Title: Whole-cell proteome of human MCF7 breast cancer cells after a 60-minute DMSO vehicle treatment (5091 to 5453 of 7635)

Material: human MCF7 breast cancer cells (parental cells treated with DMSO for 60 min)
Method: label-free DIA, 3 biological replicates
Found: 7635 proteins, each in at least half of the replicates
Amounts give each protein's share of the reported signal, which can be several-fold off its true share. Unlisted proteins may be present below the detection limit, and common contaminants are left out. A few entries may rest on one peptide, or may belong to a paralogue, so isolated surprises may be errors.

Symbol	Protein id	Name	Share (ppm)	Seen in
R3HCC1	Q9Y3T6	R3H and coiled-coil domain-containing protein 1	8.7	3/3
JMY	Q8N9B5	Junction-mediating and -regulatory protein	8.7	3/3
F8A1	P23610	40-kDa huntingtin-associated protein	8.7	3/3
RMND5A	Q9H871	E3 ubiquitin-protein transferase RMND5A	8.7	3/3
RAD17	O75943	Cell cycle checkpoint protein RAD17	8.7	3/3
PHACTR4	Q8IZ21	Phosphatase and actin regulator 4	8.7	3/3
UBE2G2	P60604	Ubiquitin-conjugating enzyme E2 G2	8.7	3/3
MT-ND5	P03915	NADH-ubiquinone oxidoreductase chain 5	8.6	3/3
ATP11C	Q8NB49	Phospholipid-transporting ATPase IG	8.6	3/3
DNAJB2	P25686	DnaJ homolog subfamily B member 2	8.6	3/3
UQCC5	Q8WVI0	Ubiquinol-cytochrome c reductase complex assembly factor 5	8.6	3/3
BOD1L1	Q8NFC6	Biorientation of chromosomes in cell division protein 1-like 1	8.6	3/3
WASHC2A	Q641Q2	WASH complex subunit 2A	8.6	3/3
MED30	Q96HR3	Mediator of RNA polymerase II transcription subunit 30	8.6	3/3
CCDC85C	A6NKD9	Coiled-coil domain-containing protein 85C	8.6	3/3
BUD13	Q9BRD0	BUD13 homolog	8.6	3/3
ZNHIT6	Q9NWK9	Box C/D snoRNA protein 1	8.6	3/3
PRDM2	Q13029	PR domain zinc finger protein 2	8.6	3/3
STK11	Q15831	Serine/threonine-protein kinase STK11	8.6	3/3
C3P1	Q6ZMU1	Putative protein C3P1	8.6	2/3
DIP2A	Q14689	Disco-interacting protein 2 homolog A	8.6	3/3
GRAMD4	Q6IC98	GRAM domain-containing protein 4	8.6	3/3
PBLD	P30039	Phenazine biosynthesis-like domain-containing protein	8.6	3/3
FADS1	O60427	Acyl-CoA (8-3)-desaturase	8.6	3/3
H2BC20P/H2BC19P	Q6DN03	Putative histone H2B type 2-C	8.6	3/3
SNAP23	O00161	Synaptosomal-associated protein 23	8.5	3/3
ARL2BP	Q9Y2Y0	ADP-ribosylation factor-like protein 2-binding protein	8.5	3/3
TEFM	Q96QE5	Transcription elongation factor, mitochondrial	8.5	3/3
PPP1R37	O75864	Protein phosphatase 1 regulatory subunit 37	8.5	3/3
TIMM23	O14925	Mitochondrial import inner membrane translocase subunit Tim23	8.5	3/3
NR2C2	P49116	Nuclear receptor subfamily 2 group C member 2	8.5	3/3
TM2D3	Q9BRN9	TM2 domain-containing protein 3	8.5	3/3
SPAG1	Q07617	Sperm-associated antigen 1	8.5	3/3
RABEP1	Q15276	Rab GTPase-binding effector protein 1	8.5	3/3
FNDC3B	Q53EP0	Fibronectin type III domain-containing protein 3B	8.5	3/3
CADM1	Q9BY67	Cell adhesion molecule 1	8.5	3/3
RXRB	P28702	Retinoic acid receptor RXR-beta	8.5	3/3
TXN2	Q99757	Thioredoxin, mitochondrial	8.5	3/3
TAF1	P21675	Transcription initiation factor TFIID subunit 1	8.5	3/3
RICTOR	Q6R327	Rapamycin-insensitive companion of mTOR	8.5	3/3
P2RX4	Q99571	P2X purinoceptor 4	8.5	3/3
DNAJC6	O75061	Auxilin	8.4	3/3
GIT2	Q14161	ARF GTPase-activating protein GIT2	8.4	3/3
ANKS1A	Q92625	Ankyrin repeat and SAM domain-containing protein 1A	8.4	3/3
RBM23	Q86U06	Probable RNA-binding protein 23	8.4	3/3
CD82	P27701	CD82 antigen	8.4	3/3
CST3	P01034	Cystatin-C	8.4	3/3
SLC25A30	Q5SVS4	Kidney mitochondrial carrier protein 1	8.4	3/3
UBE2E3	Q969T4	Ubiquitin-conjugating enzyme E2 E3	8.4	3/3
EHHADH	Q08426	Peroxisomal bifunctional enzyme	8.4	3/3
TNS3	Q68CZ2	Tensin-3	8.4	3/3
FAT1	Q14517	Protocadherin Fat 1	8.4	3/3
CIZ1	Q9ULV3	Cip1-interacting zinc finger protein	8.4	3/3
ATAD2B	Q9ULI0	ATPase family AAA domain-containing protein 2B	8.4	3/3
UBP1	Q9NZI7	Upstream-binding protein 1	8.4	3/3
AGPAT5	Q9NUQ2	1-acyl-sn-glycerol-3-phosphate acyltransferase epsilon	8.4	3/3
AGO1	Q9UL18	Protein argonaute-1	8.4	3/3
EGLN1	Q9GZT9	Egl nine homolog 1	8.4	3/3
DNAJB14	Q8TBM8	DnaJ homolog subfamily B member 14	8.4	3/3
IER3IP1	Q9Y5U9	Immediate early response 3-interacting protein 1	8.4	3/3
DAXX	Q9UER7	Death domain-associated protein 6	8.4	3/3
ETNK2	Q9NVF9	Ethanolamine kinase 2	8.4	3/3
SPATS2L	Q9NUQ6	SPATS2-like protein	8.4	3/3
NUCB2	P80303	Nucleobindin-2	8.4	3/3
CUTA	O60888	Protein CutA	8.4	3/3
CYFIP2	Q96F07	Cytoplasmic FMR1-interacting protein 2	8.4	3/3
CKAP2	Q8WWK9	Cytoskeleton-associated protein 2	8.4	3/3
NDFIP1	Q9BT67	NEDD4 family-interacting protein 1	8.4	3/3
CDK8	P49336	Cyclin-dependent kinase 8	8.4	3/3
MAPRE2	Q15555	Microtubule-associated protein RP/EB family member 2	8.4	3/3
N4BP1	O75113	NEDD4-binding protein 1	8.3	3/3
RAB19	A4D1S5	Ras-related protein Rab-19	8.3	3/3
DDX19B	Q9UMR2	ATP-dependent RNA helicase DDX19B	8.3	3/3
LARGE1	O95461	Xylosyl- and glucuronyltransferase LARGE1	8.3	3/3
WWC3	Q9ULE0	Protein WWC3	8.3	3/3
RNF223	E7ERA6	RING finger protein 223	8.3	3/3
CEP43	O95684	Centrosomal protein 43	8.3	3/3
C7orf25	Q9BPX7	UPF0415 protein C7orf25	8.3	3/3
OGFOD3	Q6PK18	2-oxoglutarate and iron-dependent oxygenase domain-containing protein 3	8.3	3/3
SPTY2D1	Q68D10	Protein SPT2 homolog	8.3	3/3
NQO2	P16083	Ribosyldihydronicotinamide dehydrogenase [quinone]	8.3	3/3
ALG11	Q2TAA5	GDP-Man:Man(3)GlcNAc(2)-PP-Dol alpha-1,2-mannosyltransferase	8.3	3/3
SHCBP1	Q8NEM2	SHC SH2 domain-binding protein 1	8.3	3/3
PWWP2A	Q96N64	PWWP domain-containing protein 2A	8.3	3/3
SLC35A1	P78382	CMP-sialic acid transporter	8.3	3/3
TRAPPC10	P48553	Trafficking protein particle complex subunit 10	8.3	3/3
NEO1	Q92859	Neogenin	8.3	3/3
NUDT8	Q8WV74	Mitochondrial coenzyme A diphosphatase NUDT8	8.3	3/3
NDRG1	Q92597	Protein NDRG1	8.3	3/3
TRAF6	Q9Y4K3	TNF receptor-associated factor 6	8.3	3/3
ADD1	P35611	Alpha-adducin	8.3	3/3
KIF14	Q15058	Kinesin-like protein KIF14	8.2	3/3
PINX1	Q96BK5	PIN2/TERF1-interacting telomerase inhibitor 1	8.2	3/3
SERPINB8	P50452	Serpin B8	8.2	3/3
FSAF1	Q8NDD1	40S small subunit processome assembly factor 1	8.2	3/3
WDR81	Q562E7	WD repeat-containing protein 81	8.2	3/3
PEX14	O75381	Peroxisomal membrane protein PEX14	8.2	3/3
RARA	P10276	Retinoic acid receptor alpha	8.2	3/3
KAT5	Q92993	Histone acetyltransferase KAT5	8.2	3/3
WDR59	Q6PJI9	GATOR2 complex protein WDR59	8.2	3/3
LIMK1	P53667	LIM domain kinase 1	8.2	3/3
BAK1	Q16611	Bcl-2 homologous antagonist/killer	8.2	3/3
TUBA8	Q9NY65	Tubulin alpha-8 chain	8.2	3/3
NLRX1	Q86UT6	NLR family member X1	8.2	3/3
ADSS1	Q8N142	Adenylosuccinate synthetase isozyme 1	8.2	3/3
CEP170B	Q9Y4F5	Centrosomal protein of 170 kDa protein B	8.2	3/3
PDK1	Q15118	[Pyruvate dehydrogenase (acetyl-transferring)] kinase isozyme 1, mitochondrial	8.2	3/3
ARHGEF7	Q14155	Rho guanine nucleotide exchange factor 7	8.2	3/3
DCTN5	Q9BTE1	Dynactin subunit 5	8.2	3/3
Mgu	P10746	Uroporphyrinogen-III synthase	8.2	3/3
PAPOLG	Q9BWT3	Poly(A) polymerase gamma	8.2	3/3
RGL2	O15211	Ral guanine nucleotide dissociation stimulator-like 2	8.1	3/3
MYO9B	Q13459	Unconventional myosin-IXb	8.1	3/3
MELK	Q14680	Maternal embryonic leucine zipper kinase	8.1	3/3
SLC25A17	O43808	Peroxisomal membrane protein PMP34	8.1	3/3
PROS1	P07225	Vitamin K-dependent protein S	8.1	3/3
DDX19A	Q9NUU7	ATP-dependent RNA helicase DDX19A	8.1	3/3
ATAD5	Q96QE3	ATPase family AAA domain-containing protein 5	8.1	3/3
ZNF668	Q96K58	Zinc finger protein 668	8.1	3/3
AKAP8	O43823	A-kinase anchor protein 8	8.1	3/3
DGKH	Q86XP1	Diacylglycerol kinase eta	8.1	3/3
GM2A	P17900	Ganglioside GM2 activator	8.1	3/3
CDYL	Q9Y232	Chromodomain Y-like protein	8.1	3/3
PLEKHG3	A1L390	Pleckstrin homology domain-containing family G member 3	8.1	3/3
UBQLN1	Q9UMX0	Ubiquilin-1	8.1	3/3
PPP3R1	P63098	Calcineurin subunit B type 1	8.1	3/3
SRFBP1	Q8NEF9	Serum response factor-binding protein 1	8.1	3/3
RETREG2	Q8NC44	Reticulophagy regulator 2	8	3/3
RAC2	P15153	Ras-related C3 botulinum toxin substrate 2	8	3/3
UBAC2	Q8NBM4	Ubiquitin-associated domain-containing protein 2	8	3/3
ARMH3	Q5T2E6	Armadillo-like helical domain-containing protein 3	8	3/3
KBTBD7	Q8WVZ9	Kelch repeat and BTB domain-containing protein 7	8	3/3
RPS6KA5	O75582	Ribosomal protein S6 kinase alpha-5	8	3/3
REPS1	Q96D71	RalBP1-associated Eps domain-containing protein 1	8	3/3
MACF1	Q9UPN3	Microtubule-actin cross-linking factor 1, isoforms 1/2/3/4/5	8	3/3
SUMO1	P63165	Small ubiquitin-related modifier 1	8	3/3
TBCEL	Q5QJ74	Tubulin-specific chaperone cofactor E-like protein	8	3/3
ILRUN	Q9H6K1	Protein ILRUN	8	3/3
PRDM10	Q9NQV6	PR domain zinc finger protein 10	8	3/3
ARHGEF26	Q96DR7	Rho guanine nucleotide exchange factor 26	8	3/3
ADAM15	Q13444	Disintegrin and metalloproteinase domain-containing protein 15	8	3/3
PRCC	Q92733	Proline-rich protein PRCC	8	3/3
ELOVL1	Q9BW60	Very long chain fatty acid elongase 1	8	3/3
INPP5B	P32019	Type II inositol 1,4,5-trisphosphate 5-phosphatase	8	3/3
NOTCH3	Q9UM47	Neurogenic locus notch homolog protein 3	8	3/3
TBPL1	P62380	TATA box-binding protein-like 1	8	3/3
HSP90AA5P	Q58FG0	Putative heat shock protein HSP 90-alpha A5	8	3/3
EPHB3	P54753	Ephrin type-B receptor 3	8	3/3
FARP2	O94887	FERM, ARHGEF and pleckstrin domain-containing protein 2	8	3/3
ZC3H8	Q8N5P1	Zinc finger CCCH domain-containing protein 8	8	3/3
SLC11A2	P49281	Natural resistance-associated macrophage protein 2	8	3/3
WDR47	O94967	WD repeat-containing protein 47	8	3/3
COX6A1	P12074	Cytochrome c oxidase subunit 6A1, mitochondrial	7.9	3/3
HOOK2	Q96ED9	Protein Hook homolog 2	7.9	3/3
PHF20L1	A8MW92	PHD finger protein 20-like protein 1	7.9	3/3
MALT1	Q9UDY8	Mucosa-associated lymphoid tissue lymphoma translocation protein 1	7.9	3/3
FXYD3	Q14802	FXYD domain-containing ion transport regulator 3	7.9	3/3
GBP2	P32456	Guanylate-binding protein 2	7.9	3/3
GEMIN7	Q9H840	Gem-associated protein 7	7.9	3/3
CAMSAP1	Q5T5Y3	Calmodulin-regulated spectrin-associated protein 1	7.9	3/3
FHIT	P49789	Bis(5'-adenosyl)-triphosphatase	7.9	3/3
NCOR1	O75376	Nuclear receptor corepressor 1	7.9	3/3
PDRG1	Q9NUG6	p53 and DNA damage-regulated protein 1	7.9	3/3
PUS7L	Q9H0K6	Pseudouridylate synthase PUS7L	7.9	3/3
PPFIA3	O75145	Liprin-alpha-3	7.9	3/3
CHMP7	Q8WUX9	Charged multivesicular body protein 7	7.9	3/3
DSN1	Q9H410	Kinetochore-associated protein DSN1 homolog	7.9	3/3
TRIT1	Q9H3H1	tRNA dimethylallyltransferase	7.9	3/3
SDF2	Q99470	Stromal cell-derived factor 2	7.9	3/3
ESPL1	Q14674	Separin	7.9	3/3
CDC42EP1	Q00587	Cdc42 effector protein 1	7.9	3/3
CRPPA	A4D126	D-ribitol-5-phosphate cytidylyltransferase	7.9	3/3
MARVELD3	Q96A59	MARVEL domain-containing protein 3	7.9	3/3
LMF1	Q96S06	Lipase maturation factor 1	7.9	3/3
AKAP10	O43572	A-kinase anchor protein 10, mitochondrial	7.9	3/3
NFYA	P23511	Nuclear transcription factor Y subunit alpha	7.9	3/3
PHF3	Q92576	PHD finger protein 3	7.8	3/3
SLC17A5	Q9NRA2	Sialin	7.8	3/3
HERC2	O95714	E3 ubiquitin-protein ligase HERC2	7.8	3/3
NARF	Q9UHQ1	Nuclear prelamin A recognition factor	7.8	3/3
ZC3H4	Q9UPT8	Zinc finger CCCH domain-containing protein 4	7.8	3/3
PRELID3B	Q9Y3B1	PRELI domain containing protein 3B	7.8	3/3
TBC1D30	Q9Y2I9	TBC1 domain family member 30	7.8	3/3
WDTC1	Q8N5D0	WD and tetratricopeptide repeats protein 1	7.8	3/3
CHPF	Q8IZ52	Chondroitin sulfate synthase 2	7.8	3/3
CENPU	Q71F23	Centromere protein U	7.8	3/3
LATS1	O95835	Serine/threonine-protein kinase LATS1	7.8	3/3
TRIP11	Q15643	Thyroid receptor-interacting protein 11	7.8	3/3
FDX1	P10109	Adrenodoxin, mitochondrial	7.8	3/3
TARBP2	Q15633	RISC-loading complex subunit TARBP2	7.8	3/3
JADE3	Q92613	Protein Jade-3	7.8	3/3
ANKLE2	Q86XL3	Ankyrin repeat and LEM domain-containing protein 2	7.8	3/3
ASRGL1	Q7L266	Isoaspartyl peptidase/L-asparaginase	7.8	3/3
DOCK6	Q96HP0	Dedicator of cytokinesis protein 6	7.8	3/3
PGK2	P07205	Phosphoglycerate kinase 2	7.8	3/3
PLEKHB2	Q96CS7	Pleckstrin homology domain-containing family B member 2	7.8	3/3
AHDC1	Q5TGY3	Transcription factor Gibbin	7.8	3/3
VRK2	Q86Y07	Serine/threonine-protein kinase VRK2	7.8	3/3
CETN2	P41208	Centrin-2	7.7	3/3
ARHGEF12	Q9NZN5	Rho guanine nucleotide exchange factor 12	7.7	3/3
KLHL11	Q9NVR0	Kelch-like protein 11	7.7	3/3
ACTR5	Q9H9F9	Actin-related protein 5	7.7	3/3
XIAP	P98170	E3 ubiquitin-protein ligase XIAP	7.7	3/3
MAD2L1BP	Q15013	MAD2L1-binding protein	7.7	3/3
SIRT7	Q9NRC8	NAD-dependent protein deacetylase sirtuin-7	7.7	3/3
MYCBP	Q99417	c-Myc-binding protein	7.7	3/3
EGLN3	Q9H6Z9	Prolyl hydroxylase EGLN3	7.7	2/3
DTNA	Q9Y4J8	Dystrobrevin alpha	7.7	3/3
CALB2	P22676	Calretinin	7.7	3/3
DROSHA	Q9NRR4	Ribonuclease 3	7.7	3/3
ITSN2	Q9NZM3	Intersectin-2	7.7	3/3
MTMR9	Q96QG7	Myotubularin-related protein 9	7.7	3/3
ATP2A3	Q93084	Sarcoplasmic/endoplasmic reticulum calcium ATPase 3	7.7	3/3
HDDC3	Q8N4P3	Guanosine-3',5'-bis(diphosphate) 3'-pyrophosphohydrolase MESH1	7.7	3/3
TRIM37	O94972	E3 ubiquitin-protein ligase TRIM37	7.7	3/3
PSAT1	Q9Y617	Phosphoserine aminotransferase	7.6	3/3
C2orf69	Q8N8R5	Mitochondrial protein C2orf69	7.6	3/3
TENT4B	Q8NDF8	Terminal nucleotidyltransferase 4B	7.6	3/3
CIT	O14578	Citron Rho-interacting kinase	7.6	3/3
QSER1	Q2KHR3	Glutamine and serine-rich protein 1	7.6	3/3
TSC22D4	Q9Y3Q8	TSC22 domain family protein 4	7.6	3/3
CNOT11	Q9UKZ1	CCR4-NOT transcription complex subunit 11	7.6	3/3
SZRD1	Q7Z422	SUZ RNA-binding domain-containing	7.6	3/3
KAT2A	Q92830	Histone acetyltransferase KAT2A	7.6	3/3
RP9	Q8TA86	Retinitis pigmentosa 9 protein	7.6	3/3
DSTYK	Q6XUX3	Dual serine/threonine and tyrosine protein kinase	7.6	3/3
TFF1	P04155	Trefoil factor 1	7.6	3/3
BAD	Q92934	Bcl2-associated agonist of cell death	7.6	3/3
LAMA5	O15230	Laminin subunit alpha-5	7.6	3/3
EPHA4	P54764	Ephrin type-A receptor 4	7.6	3/3
CTDSP1	Q9GZU7	Carboxy-terminal domain RNA polymerase II polypeptide A small phosphatase 1	7.6	3/3
RELL1	Q8IUW5	RELT-like protein 1	7.6	3/3
ZNF346	Q9UL40	Zinc finger protein 346	7.6	3/3
RPE	Q96AT9	Ribulose-phosphate 3-epimerase	7.6	3/3
MPDZ	O75970	Multiple PDZ domain protein	7.6	3/3
TRAPPC2/TRAPPC2B	P0DI81	Trafficking protein particle complex subunit 2	7.6	3/3
CHP1	Q99653	Calcineurin B homologous protein 1	7.6	3/3
GSE1	Q14687	Genetic suppressor element 1	7.5	3/3
SLC25A46	Q96AG3	Mitochondrial outer membrane protein SLC25A46	7.5	3/3
UHRF2	Q96PU4	E3 ubiquitin-protein ligase UHRF2	7.5	3/3
UBXN6	Q9BZV1	UBX domain-containing protein 6	7.5	3/3
LIN9	Q5TKA1	Protein lin-9 homolog	7.5	3/3
TDP1	Q9NUW8	Tyrosyl-DNA phosphodiesterase 1	7.5	3/3
DMXL2	Q8TDJ6	DmX-like protein 2	7.5	3/3
PHLPP2	Q6ZVD8	PH domain leucine-rich repeat-containing protein phosphatase 2	7.5	3/3
MTM1	Q13496	Myotubularin	7.5	3/3
FERMT1	Q9BQL6	Fermitin family homolog 1	7.5	3/3
CCNT2	O60583	Cyclin-T2	7.5	3/3
OIP5	O43482	Protein Mis18-beta	7.5	3/3
FPGS	Q05932	Folylpolyglutamate synthase, mitochondrial	7.5	3/3
SEMA4B	Q9NPR2	Semaphorin-4B	7.5	3/3
FAM76A	Q8TAV0	Protein FAM76A	7.5	3/3
SCD5	Q86SK9	Stearoyl-CoA desaturase 5	7.5	3/3
ZBTB7B	O15156	Zinc finger and BTB domain-containing protein 7B	7.5	3/3
MTFMT	Q96DP5	Methionyl-tRNA formyltransferase, mitochondrial	7.5	3/3
ORC1	Q13415	Origin recognition complex subunit 1	7.5	3/3
CASC3	O15234	Protein CASC3	7.5	3/3
MTX3	Q5HYI7	Metaxin-3	7.5	3/3
SCAP	Q12770	Sterol regulatory element-binding protein cleavage-activating protein	7.5	3/3
NEBL	O76041	Nebulette	7.5	3/3
ISCU	Q9H1K1	Iron-sulfur cluster assembly enzyme ISCU	7.5	3/3
METTL15	A6NJ78	12S rRNA N(4)-cytidine methyltransferase METTL15	7.5	3/3
RBPMS	Q93062	RNA-binding protein with multiple splicing	7.5	3/3
YIF1B	Q5BJH7	Protein YIF1B	7.5	3/3
AMBRA1	Q9C0C7	Activating molecule in BECN1-regulated autophagy protein 1	7.4	3/3
TANC1	Q9C0D5	Protein TANC1	7.4	3/3
SUMO2	P61956	Small ubiquitin-related modifier 2	7.4	3/3
SCNM1	Q9BWG6	Sodium channel modifier 1	7.4	3/3
TMEM50A	O95807	Transmembrane protein 50A	7.4	3/3
GID8	Q9NWU2	Glucose-induced degradation protein 8 homolog	7.4	3/3
SEPTIN5	Q99719	Septin-5	7.4	3/3
HLCS	P50747	Biotin--protein ligase	7.4	3/3
PCF11	O94913	Pre-mRNA cleavage complex 2 protein Pcf11	7.4	3/3
KLHL42	Q9P2K6	Kelch-like protein 42	7.4	3/3
ENPP4	Q9Y6X5	Bis(5'-adenosyl)-triphosphatase ENPP4	7.4	3/3
RBFA	Q8N0V3	Putative ribosome-binding factor A, mitochondrial	7.4	3/3
ZNF609	O15014	Zinc finger protein 609	7.4	3/3
TBP	P20226	TATA-box-binding protein	7.4	3/3
MED4	Q9NPJ6	Mediator of RNA polymerase II transcription subunit 4	7.4	3/3
BCAS1	O75363	Breast carcinoma-amplified sequence 1	7.4	2/3
AAMDC	Q9H7C9	Mth938 domain-containing protein	7.4	3/3
KHK	P50053	Ketohexokinase	7.4	3/3
IFT122	Q9HBG6	Intraflagellar transport protein 122 homolog	7.3	3/3
OGFOD2	Q6N063	2-oxoglutarate and iron-dependent oxygenase domain-containing protein 2	7.3	3/3
DEPTOR	Q8TB45	DEP domain-containing mTOR-interacting protein	7.3	3/3
BGN	P21810	Biglycan	7.3	3/3
ARL6IP6	Q8N6S5	ADP-ribosylation factor-like protein 6-interacting protein 6	7.3	3/3
SAP30	O75446	Histone deacetylase complex subunit SAP30	7.3	3/3
CRLF3	Q8IUI8	Cytokine receptor-like factor 3	7.3	3/3
LDB1	Q86U70	LIM domain-binding protein 1	7.3	3/3
MTSS2	Q765P7	Protein MTSS 2	7.3	3/3
FBXO9	Q9UK97	F-box only protein 9	7.3	3/3
SMTN	P53814	Smoothelin	7.3	3/3
KCTD5	Q9NXV2	BTB/POZ domain-containing protein KCTD5	7.3	3/3
NCAPD3	P42695	Condensin-2 complex subunit D3	7.3	3/3
EPM2A	B3EWF7	Laforin, isoform 9	7.3	3/3
APPL2	Q8NEU8	DCC-interacting protein 13-beta	7.3	3/3
HSPA12A	O43301	Heat shock 70 kDa protein 12A	7.3	3/3
ZNF318	Q5VUA4	Zinc finger protein 318	7.3	3/3
MPZL1	O95297	Myelin protein zero-like protein 1	7.3	3/3
ATP6V1B1	P15313	V-type proton ATPase subunit B, kidney isoform	7.3	3/3
TSTD1	Q8NFU3	Thiosulfate:glutathione sulfurtransferase	7.3	3/3
ASAP1	Q9ULH1	Arf-GAP with SH3 domain, ANK repeat and PH domain-containing protein 1	7.2	3/3
B3GALT6	Q96L58	Beta-1,3-galactosyltransferase 6	7.2	3/3
HEMK2	Q9Y5N5	Methyltransferase HEMK2	7.2	3/3
MIF4GD	A9UHW6	MIF4G domain-containing protein	7.2	3/3
SPG11	Q96JI7	Spatacsin	7.2	3/3
ARMCX1	Q9P291	Armadillo repeat-containing X-linked protein 1	7.2	3/3
TIMM9	Q9Y5J7	Mitochondrial import inner membrane translocase subunit Tim9	7.2	3/3
SPIRE1	Q08AE8	Protein spire homolog 1	7.2	3/3
GTF2H3	Q13889	General transcription factor IIH subunit 3	7.2	3/3
TARBP1	Q13395	tRNA (guanosine(18)-2'-O)-methyltransferase TARBP1	7.2	3/3
ACTR3B	Q9P1U1	Actin-related protein 3B	7.2	3/3
STRADA	Q7RTN6	STE20-related kinase adapter protein alpha	7.2	3/3
FASTKD1	Q53R41	FAST kinase domain-containing protein 1, mitochondrial	7.2	3/3
EIF1B	O60739	Eukaryotic translation initiation factor 1b	7.2	3/3
LDLRAP1	Q5SW96	Low density lipoprotein receptor adapter protein 1	7.1	3/3
KDELR3	O43731	ER lumen protein-retaining receptor 3	7.1	3/3
DGCR8	Q8WYQ5	Microprocessor complex subunit DGCR8	7.1	3/3
GALNT12	Q8IXK2	Polypeptide N-acetylgalactosaminyltransferase 12	7.1	3/3
ACTR6	Q9GZN1	Actin-related protein 6	7.1	3/3
MANEA	Q5SRI9	Glycoprotein endo-alpha-1,2-mannosidase	7.1	3/3
VAMP3	Q15836	Vesicle-associated membrane protein 3	7.1	3/3
TRMT61B	Q9BVS5	tRNA (adenine(58)-N(1))-methyltransferase, mitochondrial	7.1	3/3
PAN3	Q58A45	PAN2-PAN3 deadenylation complex subunit PAN3	7.1	3/3
SLC15A4	Q8N697	Solute carrier family 15 member 4	7.1	3/3
IRF6	O14896	Interferon regulatory factor 6	7.1	3/3
COL1A2	P08123	Collagen alpha-2(I) chain	7.1	3/3
RPUSD1	Q9UJJ7	RNA pseudouridylate synthase domain-containing protein 1	7.1	3/3
MTRES1	Q9P0P8	Mitochondrial transcription rescue factor 1	7.1	3/3
LRRC42	Q9Y546	Leucine-rich repeat-containing protein 42	7.1	3/3
LRIF1	Q5T3J3	Ligand-dependent nuclear receptor-interacting factor 1	7.1	3/3
DPY19L1	Q2PZI1	Protein C-mannosyl-transferase DPY19L1	7.1	3/3
CCNY	Q8ND76	Cyclin-Y	7.1	3/3
STX3	Q13277	Syntaxin-3	7.1	3/3
SLC31A1	O15431	High affinity copper uptake protein 1	7.1	3/3
LARP1B	Q659C4	La-related protein 1B	7	3/3
NME6	O75414	Nucleoside diphosphate kinase 6	7	3/3
AKAP11	Q9UKA4	A-kinase anchor protein 11	7	3/3
CDK18	Q07002	Cyclin-dependent kinase 18	7	3/3
FBXO6	Q9NRD1	F-box only protein 6	7	3/3
ORMDL2	Q53FV1	ORM1-like protein 2	7	3/3
EPG5	Q9HCE0	Ectopic P granules protein 5 homolog	7	3/3
CDK12	Q9NYV4	Cyclin-dependent kinase 12	7	3/3
WDR45	Q9Y484	WD repeat domain phosphoinositide-interacting protein 4	7	3/3
SDR39U1	Q9NRG7	Epimerase family protein SDR39U1	7	3/3
CMIP	Q8IY22	C-Maf-inducing protein	7	3/3
MMADHC	Q9H3L0	Cobalamin trafficking protein CblD	7	3/3
MTERF4	Q7Z6M4	Transcription termination factor 4, mitochondrial	7	3/3
FAM234B	A2RU67	Protein FAM234B	7	3/3
CRELD2	Q6UXH1	Protein disulfide isomerase CRELD2	7	3/3
PACS2	Q86VP3	Phosphofurin acidic cluster sorting protein 2	7	3/3
APH1A	Q96BI3	Gamma-secretase subunit APH-1A	7	3/3
BRMS1L	Q5PSV4	Breast cancer metastasis-suppressor 1-like protein	6.9	3/3
SMC5	Q8IY18	Structural maintenance of chromosomes protein 5	6.9	3/3
NDUFA1	O15239	NADH dehydrogenase [ubiquinone] 1 alpha subcomplex subunit 1	6.9	3/3
TIGD1	Q96MW7	Tigger transposable element-derived protein 1	6.9	3/3
CDK17	Q00537	Cyclin-dependent kinase 17	6.9	3/3
NMNAT1	Q9HAN9	Nicotinamide/nicotinic acid mononucleotide adenylyltransferase 1	6.9	3/3
PGS1	Q32NB8	CDP-diacylglycerol--glycerol-3-phosphate 3-phosphatidyltransferase, mitochondrial	6.9	3/3
AUH	Q13825	Methylglutaconyl-CoA hydratase, mitochondrial	6.9	3/3
CKS2	P33552	Cyclin-dependent kinases regulatory subunit 2	6.9	3/3
TAF8	Q7Z7C8	Transcription initiation factor TFIID subunit 8	6.9	3/3